# Dmel\CG5854 LD23561p, Drosophila melanogaster

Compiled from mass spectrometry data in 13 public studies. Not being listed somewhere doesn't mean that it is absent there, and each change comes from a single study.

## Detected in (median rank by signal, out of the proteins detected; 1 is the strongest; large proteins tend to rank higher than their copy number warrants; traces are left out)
S2R+ cells; #410 of 4200 (1 study)
S2 cells; #540 of 1400 (1 study)
S2 cells (Drosophila melanogaster with Cricket paralysis virus); #560 of 1400 (1 study)
midgut; #930 of 1900 (2 studies, 780 to 1100)
prepupa; #1900 of 6900 (1 study)
testis; #1800 of 5700 (1 study)
flight muscle; #1400 of 2200 (1 study)
larva; #2700 of 5100 (2 studies, 2600 to 2800)
head; #3000 of 5800 (2 studies, 2800 to 3100)

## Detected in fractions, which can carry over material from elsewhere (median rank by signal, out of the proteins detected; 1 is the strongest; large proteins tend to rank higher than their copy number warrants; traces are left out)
L2-4 cells, cytoplasm; #330 of 3300 (1 study)
L2-4 cells, membranes; #490 of 3900 (1 study)
L2-4 cells, soluble nuclear extract; #730 of 3800 (1 study)
L2-4 cells, chromatin; #910 of 3400 (1 study)

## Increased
P. entomophila infection (16 h) vs uninfected, in dissected guts of adult female Drosophila melanogaster: 1.6-fold (n=5)

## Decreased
heterozygous dilp1 mutation vs mtDNA mutator alone, in whole third instar Drosophila melanogaster larvae: 1.6-fold (n=4)

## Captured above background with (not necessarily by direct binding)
formaldehyde crosslinked vs non-crosslinked, in oligo-dT polyA+ RNA pull-downs from Drosophila S2 cells: 5.9-fold (n=3)